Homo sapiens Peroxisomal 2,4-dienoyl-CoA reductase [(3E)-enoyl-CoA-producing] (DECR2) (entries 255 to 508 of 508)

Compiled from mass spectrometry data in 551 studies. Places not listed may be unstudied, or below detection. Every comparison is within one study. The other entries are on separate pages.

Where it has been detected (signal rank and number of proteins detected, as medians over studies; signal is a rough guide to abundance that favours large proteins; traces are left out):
- breast; #3800 of 6600 (2 studies, 2800 to 4900)
- BT-549 cells; #4000 of 7000 (3 studies, 3000 to 4300)
- embryonic stem cells; #4300 of 8100 (4 studies, 3400 to 4600)
- dermal lymphatic endothelial cells; #3200 of 4600 (1 study)
- bronchial epithelial cells; #3500 of 5500 (1 study)
- bronchial epithelial cells (Homo sapiens with Severe acute respiratory syndrome-related coronavirus); #3500 of 5400 (1 study)
- bone marrow mesenchymal stromal cells; #3700 of 5800 (1 study)
- Mast97 cells; #4500 of 8700 (1 study)
- astrocytes (Homo sapiens with Severe acute respiratory syndrome coronavirus 2); #3600 of 5600 (1 study)
- HMC3 cells; #4300 of 8100 (2 studies, 3900 to 4800)
- OCI-AML5 cells; #3700 of 5900 (1 study)
- iPSC-derived cardiomyocytes; #3900 of 6500 (3 studies, 2300 to 6100)
- SaOS-2 cells; #4000 of 7000 (1 study)
- hTERT RPE-1 cells; #4300 of 7800 (2 studies, 4200 to 4300)
- LS174T cells; #3800 of 6000 (1 study)
- right atrium; #3600 of 5300 (1 study)
- A375 cells; #4400 of 8100 (3 studies, 4400 to 6000)
- U1 cells (Homo sapiens with Human immunodeficiency virus 1); #3900 of 6400 (1 study)
- luminal progenitor cells; #3800 of 5800 (1 study)
- IGROV1 cells; #3500 of 5200 (1 study)
- MM.1S cells; #4100 of 7100 (2 studies, 4100 to 4200)
- myocardium; #3800 of 6000 (1 study)
- HFFF-TERT fibroblasts (Homo sapiens with human cytomegalovirus); #3800 of 5800 (1 study)
- left ventricle; #3900 of 6100 (2 studies, 3500 to 4200)
- PSN1 cells; #4700 of 8900 (1 study)
- astrocytes (Homo sapiens with Human immunodeficiency virus 1 with Severe acute respiratory syndrome coronavirus 2); #3700 of 5600 (1 study)
- testis; #3800 of 5700 (1 study)
- hESC-derived organoids; #4200 of 7200 (1 study)
- MEG-01 cells; #4300 of 7400 (1 study)
- bronchial epithelial cells (Homo sapiens with Severe acute respiratory syndrome coronavirus 2); #3700 of 5400 (1 study)
- embryoid bodies; #4900 of 9500 (1 study)
- HaCaT cells; #4700 of 9000 (2 studies, 4100 to 5400)
- left atrium; #3600 of 5300 (1 study)
- K562 cells; #4400 of 7500 (8 studies, middle half 3500 to 4900)
- HCT-15 cells; #3700 of 5400 (1 study)
- HEK293 cells; #4300 of 7400 (4 studies, 2500 to 5200)
- DLD-1 cells; #4900 of 9300 (2 studies, 4800 to 5000)
- U937 cells; #4100 of 6400 (3 studies, 2900 to 4900)
- MAST109 cells; #4700 of 8700 (1 study)
- white matter; #4200 of 6900 (1 study)
- A549-ACE2 cells (Homo sapiens with Severe acute respiratory syndrome-related coronavirus); #3800 of 5700 (1 study)
- HCT116 cells; #4700 of 8300 (7 studies, 3600 to 5900)
- JJN-3 cells; #4700 of 8400 (1 study)
- U2OS cells; #4500 of 7600 (5 studies, 2500 to 5200)
- cerebral organoids; #4500 of 7800 (1 study)
- pluripotent stem cells; #3900 of 5600 (1 study)
- SH-SY5Y cells; #4800 of 8700 (7 studies, 2800 to 5400)
- DKFZ-BT66 cells; #3900 of 5700 (1 study)
- 1321N1 cells; #5400 of 11000 (1 study)
- ME-1 cells; #4000 of 5800 (1 study)
- SK-MEL-2 cells; #4300 of 6600 (1 study)
- kidney tubular epithelial cells; #5100 of 9200 (1 study)
- ovarian tumor; #4800 of 8100 (2 studies, 4200 to 5300)
- QBI-293 cells; #4400 of 7000 (1 study)
- exocrine pancreas; #4400 of 6700 (1 study)
- NALM-6 cells; #4800 of 8100 (1 study)
- germinal vesicle oocytes; #4200 of 6000 (1 study)
- fibroblasts (Homo sapiens with human cytomegalovirus); #4400 of 6600 (1 study)
- lentoid bodies; #5000 of 8700 (1 study)
- Mono-Mac-6 cells; #4200 of 6000 (1 study)
- SKOV3-IP1 cells; #4300 of 6300 (1 study)
- lymphoma cell lines; #5200 of 9100 (1 study)
- HMy2.C1R cells; #4800 of 7700 (1 study)
- brain; #4300 of 6300 (1 study)
- induced neurons; #5100 of 8700 (2 studies)
- RCC4 cells; #4300 of 6300 (1 study)
- organotypic epidermis; #4500 of 6700 (1 study)
- LX-2 cells; #4700 of 7300 (2 studies, 4600 to 4700)
- HAP1 cells; #4800 of 7600 (5 studies, 4300 to 6100)
- U-87 MG cells; #4900 of 7900 (2 studies, 4800 to 5000)
- mobilized peripheral blood CD34+ cells; #5000 of 8300 (1 study)
- MDA-MB-468 cells; #4500 of 6700 (3 studies, 3100 to 4700)
- RKO cells; #4700 of 7300 (3 studies, 3400 to 4900)
- leukemic stem/progenitor cells; #4900 of 7800 (1 study)
- medulloblastoma; #5100 of 8200 (1 study)
- medulloblastoma tumor; #5200 of 8300 (1 study)
- LP-1 cells; #5200 of 8100 (1 study)
- iPSC-derived retinal pigment epithelium; #5000 of 7600 (1 study)
- pancreatic neuroendocrine neoplasm; #4800 of 7000 (1 study)
- CD34+ hematopoietic stem/progenitor cells; #4800 of 7000 (1 study)
- Ewing sarcoma cells; #4900 of 7300 (1 study)
- induced pluripotent stem cells; #5100 of 7900 (9 studies, middle half 4300 to 5400)
- iPSC-derived astrocytes (Homo sapiens with JC polyomavirus); #5000 of 7600 (1 study)
- retinal pigment epithelium; #4900 of 7100 (1 study)
- 1BR3-hTERT cells; #5000 of 7400 (1 study)
- RC-K8 cells; #5400 of 7800 (1 study)
- KCNR cells; #5700 of 8700 (1 study)
- Merkel cell carcinoma xenograft tumor (Homo sapiens with Mus musculus); #6400 of 11000 (1 study)
- SNU-C5 cells (Homo sapiens with Escherichia coli); #6000 of 9100 (1 study)
- KYSE-270 cells; #5700 of 8300 (1 study)

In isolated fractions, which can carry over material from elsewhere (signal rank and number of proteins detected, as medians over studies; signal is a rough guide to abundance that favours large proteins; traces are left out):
- cerebral cortex, sarkosyl-insoluble fraction; #220 of 1800 (1 study)
- liver, low-speed pellet; #480 of 3600 (1 study)
- glioblastoma cells, mitochondria-associated membranes; #860 of 7500 (1 study)
- K562 cells, mitochondria; #600 of 3100 (1 study)
- liver, microsomes; #750 of 3800 (1 study)
- angular gyrus, sarkosyl-insoluble fraction; #1100 of 7500 (1 study)
- K562 cells, mitochondria insoluble fraction; #750 of 2700 (1 study)
- engineered vascular tissue, ECM-enriched extract (guanidine); #1300 of 7800 (1 study)
- foreskin fibroblasts, nucleus; #1000 of 4500 (1 study)
- iPSC-derived cardiac fibroblast matrix, decellularized extracellular matrix; #1200 of 5700 (1 study)
- retinal pigment epithelium, mitochondria-enriched fraction; #1200 of 4100 (1 study)
- A549 cells, early endosomes (Homo sapiens with Influenza A virus); #1600 of 7400 (1 study)

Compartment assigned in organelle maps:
- peroxisome; U2OS cells, MRC-5 cells, fibroblasts, HEK293 cells, SGBS adipocytes, THP-1 cells, iNeurons, iPSC-CMs, CFBE41o- cells

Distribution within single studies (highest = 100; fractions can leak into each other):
- biliary tract cancer cell lines 100, stomach cancer cell lines 52, large intestine cancer cell lines 52, liver cancer cell lines 49, down to urinary tract cancer cells 27
- hepatocytes 100, Kupffer cells 11, hepatic stellate cells 4, liver sinusoidal endothelial cells 3
- foreskin fibroblasts 100, embryoid bodies 46, embryonic stem cells 40
- foreskin fibroblasts 100, embryoid bodies 47, embryonic stem cells 45
- MV4-11 cells 100, HL-60 cells 84, PLB-985 cells 72, KG-1 cells 62, down to SIG-M5 cells 11
- SH-4 cells 100, SK-MEL-3 cells 94, G-361 cells 80, RPMI-7951 cells 60, down to SK-MEL-1 cells 21
- 697 cells 100, A3 cells 96, Kasumi-10 cells 73, P30-OHKUBO cells 73, down to COG-LL-394h cells 24
- TT cells 100, SU.86.86 cells 37, KYSE-270 cells 10, COR-L24 cells 1
- Jurkat cells 100, HEK293T cells 46, CAL-33 cells 40, SK-N-AS cells 38
- adipocytes 100, white adipose tissue 67, stromal vascular fraction 17
- Hep3B cells 100, HepG2 cells 62, Huh7 cells 55, HLE cells 51, down to SNU-182 cells 2
- NCI-H2030 cells 100, MCF7 cells 62, Jurkat cells 25, NCI-H1975 cells 23, down to A431 cells 9
- AsPC-1 cells 100, PANC-1 cells 64, HPAC cells 42, Panc 10.05 cells 28, down to SW1990 cells 6
- astrocytes 100, GIN28 cells 61, GIN8 cells 24, GIN31 cells 11
- fractions of neural stem cells: nucleus 100, whole 58, cytosol 41
- fractions of MDA-MB-231 cells: motile vesicles 100, blebbisomes 36

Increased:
- 6 Gy irradiation (48 h) vs untreated, in PBRM1 knockout cells — human 1BR3-hTERT immortalized fibroblasts — 2.1x (n=2)
- 22Rv1 prostate cancer cells vs benign RWPE-1 cells, both in MEM — human 22Rv1 prostate cancer cells vs human RWPE-1 benign prostate epithelial cells — 8.9x (n=3)
- actinomycin D + nutlin-3a vs untreated — human A549 lung carcinoma cells (lysate) — 6.1x (n=3)
- osteogenic induction for 14 days vs growth medium (day 0), mock control cells — human ASC/TERT1 adipose-derived mesenchymal stem cells carrying an empty vector — 1.9x (n=3)
- osteogenic induction for 14 days vs growth medium (day 0), control shRNA cells — human ASC/TERT1 adipose-derived mesenchymal stem cells carrying a control shRNA vector — 2x (n=3)
- EBV infection (2 days) vs uninfected — primary B cells isolated from human peripheral blood and cultured — 1.9x (n=3)
- EBV infection (4 days) vs uninfected — primary B cells isolated from human peripheral blood and cultured — 3.5x (n=3)
- EBV infection (7 days) vs uninfected — primary B cells isolated from human peripheral blood and cultured — 2.5x (n=3)
- EBV infection (14 days) vs uninfected — primary B cells isolated from human peripheral blood and cultured — 2.7x (n=3)
- EBV infection (28 days) vs uninfected — primary B cells isolated from human peripheral blood and cultured — 2x (n=3)
- triple-negative breast tumor vs matched adjacent non-tumor tissue — surgically resected breast tissue from patients with triple-negative breast cancer — 1.7x (n=9)
- cortical organoids (BrainPhys medium) vs undifferentiated iPSCs — 10-week cortical organoids differentiated from human induced pluripotent stem cells vs human induced pluripotent stem cells (UCLiOO017-A-1 line) — 2.2x (n=3)
- rosiglitazone vs solvent control — adipocytes differentiated in culture from stromal vascular fraction cells of human subcutaneous adipose tissue — 2.9x (n=7)
- STIL vs FOXJ1-negative epithelium — laser-microdissected epithelial cells from human fallopian tube lesions and high-grade serous carcinoma — 1.7x (n=8)
- hypoxia (1% O2, 1 week) vs normoxia (21% O2) — human HEK293 wild-type cells — 1.8x (n=3)
- MERS-CoV infection (24 h) vs mock — human Huh7 hepatoma cells — 1.3x (n=3)
- replicative senescent vs proliferative — NP-40-insoluble fraction of human IMR90 lung fibroblasts — 1.8x (n=4)
- replicative senescent vs proliferative, both ATP-supplemented — NP-40-insoluble fraction of human IMR90 lung fibroblasts — 1.8x (n=4)
- replicative senescent vs proliferative — total lysate of human IMR90 lung fibroblasts — 1.6x (n=4)
- serum starvation (0.01% FBS, 1 day) vs complete medium — proliferative early-passage human IMR90 lung fibroblasts — 1.8x (n=3)
- induced hepatocytes vs iPSCs, both control — induced hepatocytes differentiated from human iPSCs in culture vs human induced pluripotent stem cells — 4.7x (n=5)
- Ngn2-induced neurons (18 days) vs hiPSCs — human hiPSC-derived Ngn2-induced neurons vs human hiPSCs — 1.9x (n=2)
- day 8 vs day 0 of neuronal differentiation — H9 human embryonic stem cells differentiating into induced neurons by NGN2 induction — 1.4x (n=2)
- day 10 vs day 0 of neuronal differentiation — H9 human embryonic stem cells differentiating into induced neurons by NGN2 induction — 1.5x (n=2)
- day 12 vs day 0 of neuronal differentiation — H9 human embryonic stem cells differentiating into induced neurons by NGN2 induction — 1.4x (n=2)
- ATG12 knockout vs wild type — day-12 induced neurons derived from human H9 embryonic stem cells — 1.5x (n=3)
- ATG12 knockout vs wild type — human H9 embryonic stem cell-derived induced neurons at day 20 of differentiation — 1.4x (n=4)
- day 60 vs day 5 of maturation, cTnC D65A mutant — human iPSC-derived cardiomyocytes — quantified only in D65A day 60 flat (n=3)
- iPSC-derived endothelial cells (day 21) vs undifferentiated iPSCs — human iPSC-derived endothelial cells vs human induced pluripotent stem cells — 1.6x (n=3)
- day 14 of neuronal differentiation vs undifferentiated iPSCs — human KOLF2.1J iPSCs differentiated into neurons in culture — 2.1x (n=5)
- day 21 of neuronal differentiation vs undifferentiated iPSCs — human KOLF2.1J iPSCs differentiated into neurons in culture — 1.9x (n=5)
- day 28 of neuronal differentiation vs undifferentiated iPSCs — human KOLF2.1J iPSCs differentiated into neurons in culture — 2x (n=5)
- day 9 of differentiation vs day 0 iPSCs — human Ff-I01 iPSCs differentiated into hepatocyte-like cells in 2D culture — 1.3x (n=3)
- day 11 of differentiation vs day 0 iPSCs — human Ff-I01 iPSCs differentiated into hepatocyte-like cells in 2D culture — 3.4x (n=3)
- day 13 of differentiation vs day 0 iPSCs — human Ff-I01 iPSCs differentiated into hepatocyte-like cells in 2D culture — 6.1x (n=3)
- day 17 of differentiation vs day 0 iPSCs — human Ff-I01 iPSCs differentiated into hepatocyte-like cells in 2D culture — 12x (n=2)
- day 21 of differentiation vs day 0 iPSCs — human Ff-I01 iPSCs differentiated into hepatocyte-like cells in 2D culture — 9.7x (n=3)
- apical-out suspension culture vs Matrigel culture, both in differentiation medium for 6 days — human jejunal enteroids derived from adult stem cells — 1.8x (n=4)
- differentiation day 3 (72 h) vs proliferating myoblasts (day -1) — immortalized human KM155C25 skeletal muscle satellite cells — 1.3x (n=3)
- differentiation day 4 (96 h) vs proliferating myoblasts (day -1) — immortalized human KM155C25 skeletal muscle satellite cells — 1.4x (n=3)
- hepatocellular carcinoma vs intrahepatic cholangiocarcinoma on normal liver — fresh-frozen tumour tissue from patients with liver or bile duct cancers — 3.1x (n=6)
- apalutamide-resistant vs parental — human LNCaP prostate cancer cells grown in 2D culture — 3.6x (n=3)
- apalutamide-resistant vs parental — human LNCaP prostate cancer cells grown as 3D organoids in matrix — 2.6x (n=4)
- LNCaP prostate cancer cells vs benign RWPE-1 cells, both in MEM — human LNCaP prostate cancer cells vs human RWPE-1 benign prostate epithelial cells — 5.9x (n=3)
- compound T (48 h) vs DMSO — human LNCaP cells — 1.7x (n=3)
- palbociclib (7 days) vs DMSO, in serum-containing medium — human MDA-MB-231 breast cancer cells — 2.3x (n=2)
- palbociclib (7 days) vs DMSO, serum-free medium for the last 24 h — human MDA-MB-231 breast cancer cells — 2.3x (n=3)
- Zika virus Pf13 (48 h) vs mock-infected — human primary myoblasts from quadriceps muscle — quantified only in Pf13 48 h (n=3)
- IGF1 supplementation vs none, day 8 of differentiation — primary human myotubes differentiated in culture from skeletal muscle myoblasts in serum-free medium — 1.5x (n=4)
- IGF1 supplementation vs none, day 10 of differentiation — primary human myotubes differentiated in culture from skeletal muscle myoblasts in serum-free medium — 1.8x (n=4)
- EZH2 inhibitor vs DMSO — human OCI-Ly18 diffuse large B cell lymphoma cells — 2.2x (n=4)
- DOT1L inhibitor plus EZH2 inhibitor vs DMSO — human OCI-Ly18 diffuse large B cell lymphoma cells — 2x (n=4)
- RMC-7977 (168 h) vs DMSO — human PANC-1 pancreatic cancer cells — 2x (n=3)
- day 59 duct-like organoids vs day 13 pancreatic progenitors — pancreatic cells differentiated in vitro from human embryonic stem cell line HUES8 — 1.5x (n=3)
- 500 nM brequinar (7 days) vs DMSO — human PaTu-8902 pancreatic cancer cells — 1.8x (n=3)
- 5 uM brequinar (7 days) vs DMSO — human PaTu-8902 pancreatic cancer cells — 1.6x (n=3)
- 5 uM brequinar (24 h) vs DMSO — human PaTu-8988T pancreatic cancer cells — 1.5x (n=3)
- signet ring carcinoma cells vs non-cancerous epithelial cells — laser-microdissected cells from formalin-fixed prostate tissue of a patient with signet ring cell carcinoma — 1.7x (n=3)
- day 8 vs day 0 of neuronal induction, 2D culture — human ReNcell neural stem cells differentiated into neurons — 1.6x (n=2)
- day 18 vs day 0 of neuronal induction, 2D culture — human ReNcell neural stem cells differentiated into neurons — 2x (n=2)
- day 18 vs day 0 of neuronal induction, 3D culture — human ReNcell neural stem cells differentiated into neurons — 1.4x (n=2)
- 10 µM TBBPS vs DMSO (8 days) — in vitro differentiated human SGBS adipocytes — 1.6x (n=4)
- 10 µM TCBPS vs DMSO (8 days) — in vitro differentiated human SGBS adipocytes — 1.5x (n=4)
- retinoic acid in 10% FBS for 6 days vs undifferentiated — human SH-SY5Y neuroblastoma cells — 2.8x (n=3)
- retinoic acid then retinoic acid plus TPA in 10% FBS for 6 days vs undifferentiated — human SH-SY5Y neuroblastoma cells — 2.1x (n=3)
- retinoic acid in 3% FBS for 6 days vs undifferentiated — human SH-SY5Y neuroblastoma cells — 1.9x (n=3)
- differentiation for 10 days vs undifferentiated, wild type — human SH-SY5Y neuroblastoma cells — 2.2x (n=3)
- abrocitinib 4 weeks vs before treatment, lesional skin — skin tape strips from adults with moderate-to-severe atopic dermatitis, abrocitinib arm — 1.7x (n=11)
- MPP8 knockout vs non-targeting control — human SK-N-BE2 neuroblastoma cells expressing Cas9 — quantified only in MPP8 knockout (n=3)
- MVA infection (12 h) vs mock-infected (12 h) — PMA-differentiated human THP-1 macrophages — 1.4x (n=2)
- MVA infection with cytosine arabinoside (12 h) vs mock-infected (12 h) — PMA-differentiated human THP-1 macrophages — 1.4x (n=2)
- PMA-differentiated M0 macrophages vs undifferentiated THP-1 monocytes — PMA-differentiated human THP-1 macrophages vs human THP-1 cells — 2.1x (n=3)
- 2% DMSO vs N2B27 medium without DMSO — human naive pluripotent stem cells differentiated in 2D culture toward trophectoderm — 1.6x
- DON vs untreated — human U1 promonocytic cells latently infected with HIV-1 — 1.4x (n=3)
- DON plus prostratin vs untreated — human U1 promonocytic cells latently infected with HIV-1 — 1.4x (n=3)
- temozolomide for 6 days vs untreated — human U251 glioblastoma cells under continuous temozolomide treatment — 1.7x (n=5)
- TBXT-inhibiting DARPin D4 vs control DARPin E3_5, both with non-targeting sgRNA — human UM-Chor1 chordoma cells expressing Cas9 — 2.1x (n=3)
- aging vs control — human WI-38 fibroblast cells — 1.7x

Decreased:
- SARS-CoV-2 infection vs mock — primary human brain astrocytes cultured from healthy cortical tissue — 1.4x (n=3)
- HIV-1 and SARS-CoV-2 co-infection vs mock — primary human brain astrocytes cultured from healthy cortical tissue — 1.5x (n=3)
- 3D culture vs 2D culture — human C3A hepatocellular carcinoma cells — 1.9x (n=3)
- 5 µM FRB56 vs untreated — patient-derived GNS166 glioma stem cells cultured as adherent neural stem cell cultures — 1.5x (n=4)
- BRG1 knockout after 8 months vs early time point — human HCT116 colorectal cancer cells — 1.6x (n=2)
- chronic heat stress 39 °C for 1 day vs 37 °C, wild type — human HEK293T cells — 2.3x (n=3)
- HNF4A DNA-binding domain deletion vs wild type, at day 9 — hepatic progenitor cells (day 9 of differentiation) derived from human embryonic stem cells — quantified only in Day 9 WT (n=4)
- HNF4A DNA-binding domain deletion vs wild type, at day 16 — immature hepatocytes (day 16 of differentiation) derived from human embryonic stem cells — quantified only in Day 16 WT (n=4)
- 25 µM mitragynine (24 h) vs DMSO vehicle — human HT-29 colorectal adenocarcinoma cells — quantified only in vehicle control (n=5)
- 50 µM mitragynine (24 h) vs DMSO vehicle — human HT-29 colorectal adenocarcinoma cells — 1.7x (n=5)
- SARS-CoV infection (48 h) vs mock — human Huh7 hepatoma cells — 1.4x (n=3)
- iPSC 201B7 vs parental dermal fibroblasts — human induced pluripotent stem cells 201B7 vs human dermal fibroblasts HDF1388 in culture — 5.6x (n=3)
- Crohn's disease vs healthy control — intestinal biopsies (ileum or colon) from newly diagnosed, treatment-naive patients and healthy controls — 2.4x (n=67)
- chronic BRAF-inhibitor resistant vs parental, both DMSO-treated — human K029A melanoma cells — 2.4x (n=3)
- chromophobe renal cell carcinoma tumour vs adjacent healthy kidney tissue — adjacent non-tumour kidney tissue from patients with chromophobe renal cell carcinoma — quantified only in healthy kidney (n=10)
- hepatocellular carcinoma tumor vs matched adjacent non-tumor tissue — liver tissue of hepatocellular carcinoma patients — 2.2x (n=8)
- severe alcohol-related hepatitis vs healthy liver — RIPA-soluble protein fraction of human liver tissue — 1.8x (n=11)
- CL1-5 cell line vs CL1-0 cell line — membrane proteins from human lung adenocarcinoma cell lines — quantified only in CL1-0 (n=3)
- squamous cell carcinoma vs adenocarcinoma — early-stage non-small cell lung cancer tumours — 1.4x (n=32)
- large cell neuroendocrine carcinoma vs adenocarcinoma — early-stage non-small cell lung cancer tumours — 1.5x (n=10)
- FGF2 (24 h) vs control — human MCF-7 breast cancer cells — 1.5x (n=3)
- long-term estrogen-deprived (LTED) vs parental, both serum-starved and unstimulated — human MCF7 breast cancer cells — 1.8x (n=3)
- tamoxifen-resistant (TAMR) vs parental, both serum-starved and unstimulated — human MCF7 breast cancer cells — 1.8x (n=3)
- long-term estrogen-deprived (LTED) cells in their own estrogen-free medium vs parental cells in normal medium — human MCF7 breast cancer cells — 1.6x (n=3)
- long-term estrogen deprivation vs parental regular medium — human MCF7 breast cancer cells — 1.5x (n=3)
- wild-type COX4I1 cDNA vs empty vector — mitochondria isolated from COX4I1-knockout human MOLM-13 leukemia cells — 1.3x (n=3)
- M1 polarization (LPS + IFN-gamma) vs M2 polarization (IL-4 + IL-13) — in vitro polarized macrophages derived from blood monocytes of healthy donors — 2.7x (n=3)
- day 10 vs day 1 of differentiation, without IGF1 — primary human myotubes differentiated in culture from skeletal muscle myoblasts in serum-free medium — 1.7x (n=4)

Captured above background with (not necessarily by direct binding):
- HA-SARS-CoV ORF9b pull-down vs control pull-down — anti-HA pull-downs from human A549 cells expressing HA-tagged viral proteins — 2.4x (n=4)
- 2'MOE phosphorothioate SSO pull-down vs beads alone — streptavidin bead pull-downs from lysates of differentiated human KM571 muscle cells — quantified only in 2'MOE SSO (n=3)
- tcDNA phosphorothioate SSO pull-down vs beads alone — streptavidin bead pull-downs from lysates of differentiated human KM571 muscle cells — quantified only in tcDNA SSO (n=3)
- tcDNA TSB-C1 pull-down vs beads alone — streptavidin bead pull-downs from lysates of differentiated human KM571 muscle cells — quantified only in tcDNA TSB-C1 (n=3)
- tcDNA TSB-T3 pull-down vs beads alone — streptavidin bead pull-downs from lysates of differentiated human KM571 muscle cells — quantified only in tcDNA TSB-T3 (n=3)
- L444P GCase pull-down vs empty vector control — anti-FLAG pull-downs from human Flp-In T-REx HEK293 cells inducibly expressing V5-FLAG-tagged GCase or empty vector — 3.7x (n=2)
- EGFP-MAST1 truncation mast27 pull-down vs EGFP alone — GFP-Trap pull-downs from human HEK293 cells overexpressing EGFP-tagged constructs — 84x (n=3)
- EGFP-MAST1 truncation mast116 pull-down vs EGFP alone — GFP-Trap pull-downs from human HEK293 cells overexpressing EGFP-tagged constructs — 80x (n=3)
- EGFP-MAST1 truncation mast168 pull-down vs EGFP alone — GFP-Trap pull-downs from human HEK293 cells overexpressing EGFP-tagged constructs — 34x (n=3)
- ER-tag anti-HA IP vs control-tag IP — human HEK293T cells expressing EMC3-mScarlet epitope-tag constructs — quantified only in ER IP (n=3)
- single-stranded DNA oligomer 035 pull-down vs beads only — lysates of interferon-treated, differentiated HBV-replicating HepG2H1.3 cells, pulled down with streptavidin beads — 2.1x (n=4)
- TRIM24 pull-down vs IgG — RIME pull-downs from human MCF-7 cells — 3x (n=4)

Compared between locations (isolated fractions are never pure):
- late vs early endosomes, infected without amphotericin B — Homo sapiens A549 cells — 2.2x lower (n=3)
- primary adipocytes vs stromal vascular fraction — Homo sapiens — 5.1x higher (n=7)
- density fraction 7 (mitochondria-enriched EVs) vs fraction 4 (endo-lysosomal-enriched EVs) — extracellular vesicles isolated by density gradient from postmortem brain tissue of individuals with Alzheimer's disease — 2.5x higher (n=8)
- immune-enriched vs tumor-enriched cellular neighborhood — archival FFPE triple-negative breast cancer tissue, laser-microdissected cellular neighborhoods — 2x lower (n=4)
- fibroblasts vs iPSCs — Homo sapiens — 2.5x higher (n=3)
- foreskin fibroblasts vs H9 embryonic stem cells — Homo sapiens — 2.4x higher (n=3)
- foreskin fibroblasts vs HS980 embryonic stem cells — Homo sapiens — 2.2x higher (n=3)
- nuclear vs cytoplasmic fraction, mock-infected — Homo sapiens foreskin fibroblasts — 2.7x higher (n=3)
- immortalized HCMEC/D3 cells vs primary HBMVEC — Homo sapiens — 1.6x lower (n=3)
- hepatic stellate cells vs hepatocytes — Homo sapiens — 23x lower (n=3)
- HUVECs vs iPSCs — Homo sapiens — 3.1x higher (n=3)
- liver sinusoidal endothelial cells vs hepatocytes — Homo sapiens — 32x lower (n=3)
- nucleus vs whole cell input — human neural stem cells — 1.7x higher (n=4)
- nucleus vs cytosol — human neural stem cells — 2.5x higher (n=4)
- PC3 vs 22RV1 cells, both vehicle controls in full medium — Homo sapiens — 4.7x lower (n=2)

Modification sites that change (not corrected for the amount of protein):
- S287 phosphorylation (Q9NUI1): copanlisib plus subasumstat (24 h) vs vehicle control (24 h) — human pancreatic ductal adenocarcinoma cells — 2x higher (n=3)